Title: Interaction partners of KIF1C G102A compared with wild-type KIF1C in differentiated human SH-SY5Y cells

KIF1C is a kinesin-3 motor, and its G102A motor-domain mutation is linked to hereditary spastic paraplegia. Human SH-SY5Y neuroblastoma cells stably expressing either HA-tagged KIF1C G102A or HA-tagged wild-type KIF1C were differentiated with retinoic acid and BDNF. Anti-HA pull-downs from the two lines were then compared directly. The spectra were matched against mouse protein sequences, so proteins carry the names of their mouse orthologs.

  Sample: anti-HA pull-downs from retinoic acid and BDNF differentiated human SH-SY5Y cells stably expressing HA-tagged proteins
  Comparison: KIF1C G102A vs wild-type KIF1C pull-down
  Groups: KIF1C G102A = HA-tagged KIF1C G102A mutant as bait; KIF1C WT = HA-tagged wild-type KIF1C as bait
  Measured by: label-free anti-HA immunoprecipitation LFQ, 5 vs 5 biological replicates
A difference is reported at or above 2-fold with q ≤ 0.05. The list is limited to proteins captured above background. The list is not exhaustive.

Of 1191 proteins tested, 2 were higher and none lower in “KIF1C G102A” than in “KIF1C WT”.

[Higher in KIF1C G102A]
  Igf2bp3 [2.7×, 5/5 agree, q=0.01]
  Larp1 [2.2×, 5/5 agree, q=0.01]

The two proteins that co-purify more with the mutant, IGF2BP3 and LARP1, both bind mRNA. This fits a mutant complex that retains more mRNA-associated proteins. The two baits come from separately generated stable cell lines, and the mutant bait was recovered at a somewhat lower level than the wild type.